PC 15-MHDA_22:6

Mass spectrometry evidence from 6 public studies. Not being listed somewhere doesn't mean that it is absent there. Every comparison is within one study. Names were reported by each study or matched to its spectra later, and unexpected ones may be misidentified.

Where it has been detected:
- blood plasma (Mus musculus) — 2 studies
- HT-1080 cells (Homo sapiens) — 1 study
- heart (Mus musculus) — 1 study
- heart ventricle (Mus musculus) — 1 study

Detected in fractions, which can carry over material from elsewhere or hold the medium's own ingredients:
- skeletal muscle, mitochondria (Homo sapiens) — 1 study
- kidney cortex, mitochondria (Rattus norvegicus) — 1 study

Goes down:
- dnPI3K transgene (homozygous) vs non-transgenic, females, in atria of approximately 20-week-old female FVB/N mice: 1.8× (n=10)
- dnPI3K transgene (heterozygous) vs non-transgenic, females, in atria of approximately 20-week-old female FVB/N mice: 1.5× (n=10)
- dnPI3K transgene (homozygous) vs non-transgenic, males, in atria of approximately 20-week-old male FVB/N mice: 1.5× (n=7)
- alkylglycerol diet vs standard chow, in non-transgenic mice, in blood plasma of 26-week-old female mice: 1.6× (n=11)
- dilated cardiomyopathy vs non-transgenic, both on standard chow, in ventricles of 26-week-old female mice: 1.6× (n=8)
- dilated cardiomyopathy vs non-transgenic, both on standard chow, in ventricles of 26-week-old male mice: 1.5× (n=7)